# RHO GTPase-activating protein RGD1 (RGD1), Saccharomyces cerevisiae

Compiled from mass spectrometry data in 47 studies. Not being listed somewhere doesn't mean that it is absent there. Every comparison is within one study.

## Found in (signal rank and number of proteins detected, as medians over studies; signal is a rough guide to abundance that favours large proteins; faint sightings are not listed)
  cultured cells — #1800 of 3800 (40 studies, middle half 1600 to 2400)

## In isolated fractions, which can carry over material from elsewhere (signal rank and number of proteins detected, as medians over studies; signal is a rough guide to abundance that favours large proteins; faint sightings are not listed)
  cultured cells, chromatin — #930 of 4300 (2 studies, 750 to 1100)
  cultured cells, crude membranes — #950 of 3500 (1 study)

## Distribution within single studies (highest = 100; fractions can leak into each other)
  fractions of cultured cells: 12,000 g pellet 100, 78,000 g pellet 90, 24,000 g pellet 88, 6,000 g pellet 62, down to cytosol 12

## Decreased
  nitrogen limitation (C/N 30) vs carbon limitation [Saccharomyces cerevisiae chemostat cultures at dilution rate 0.2 per hour]: 1.4× (n=2)
  nitrogen limitation (C/N 50) vs carbon limitation [Saccharomyces cerevisiae chemostat cultures at dilution rate 0.2 per hour]: 1.5× (n=2)
  37 °C vs 23 °C in wild type [mitochondria isolated from Saccharomyces cerevisiae YPH499 cells]: 2.2× (n=4)

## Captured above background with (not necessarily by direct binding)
  GFP-Sgt1 pull-down vs GFP alone, at 30 °C [anti-GFP pull-downs from Saccharomyces cerevisiae cells expressing GFP or GFP-Sgt1]: 2× (n=4)
  GFP-Sgt1 pull-down vs GFP alone, after heat shock at 42 °C for 30 min [anti-GFP pull-downs from Saccharomyces cerevisiae cells expressing GFP or GFP-Sgt1]: 2.2× (n=4)
  His-Hsc82 pull-down vs untagged strain pull-down [cobalt-affinity pull-downs from UV-irradiated Saccharomyces cerevisiae W303 cells]: quantified only in His-Hsc82 WT (n=3)
  His-Hsp90-Bpa pull-down vs untagged strain pull-down [cobalt-affinity pull-downs from UV-irradiated Saccharomyces cerevisiae W303 cells]: quantified only in Hsp90-Bpa (n=3)

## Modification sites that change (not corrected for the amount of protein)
  S336 phosphorylation (P38339): starvation vs exponential growth [Saccharomyces cerevisiae BY4741 cells]: 3.3× higher (n=2)
  S345 phosphorylation (P38339): 8 days of starvation vs exponential growth, both untreated [Saccharomyces cerevisiae cells grown in SD medium]: 3.6× higher (n=3)
  S345 phosphorylation (P38339): starvation vs exponential growth [Saccharomyces cerevisiae BY4741 cells]: 14× higher (n=2)
  S348 phosphorylation (P38339): nitrogen starvation vs exponential growth, wild type [Saccharomyces cerevisiae wild-type cells grown in synthetic dextrose complete medium]: 2.8× higher (n=6)
  S348 phosphorylation (P38339): starvation vs exponential growth [Saccharomyces cerevisiae BY4741 cells]: 6.1× higher (n=2)
  S443 phosphorylation (P38339): nitrogen starvation vs exponential growth, wild type [Saccharomyces cerevisiae wild-type cells grown in synthetic dextrose complete medium]: 1.5× lower (n=6)